Radial artery plasma metabolites two minutes into exercise recovery versus rest in people with connective tissue disease and suspected or confirmed pulmonary arterial hypertension

Plasma from the radial artery of adults with connective tissue disease and suspected or confirmed pulmonary arterial hypertension was compared at two time points. One sample was taken at rest and the other two minutes after symptom-limited cycle exercise during right heart catheterization. Recovery consisted of resistance-free pedalling.

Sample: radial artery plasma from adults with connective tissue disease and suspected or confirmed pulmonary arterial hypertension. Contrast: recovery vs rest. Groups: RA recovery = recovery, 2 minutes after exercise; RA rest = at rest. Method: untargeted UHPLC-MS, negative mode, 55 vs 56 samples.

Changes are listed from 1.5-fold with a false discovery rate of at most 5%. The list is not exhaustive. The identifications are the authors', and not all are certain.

Of 65 compounds tested, 5 were higher and none lower in “RA recovery” than in “RA rest”.

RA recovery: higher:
compound	factor	q
Lactic acid	4.3-fold	1e-30
Pyruvic acid	2.7-fold	2e-26
Succinic acid	2.4-fold	3e-24
Fumaric acid	2-fold	9e-08
Malic acid	1.9-fold	1e-12

Lactate shows the largest rise, followed by pyruvate and the TCA cycle intermediates succinate, fumarate and malate. Together they point to glycolytic and mitochondrial products released during exertion that have not yet cleared shortly afterwards.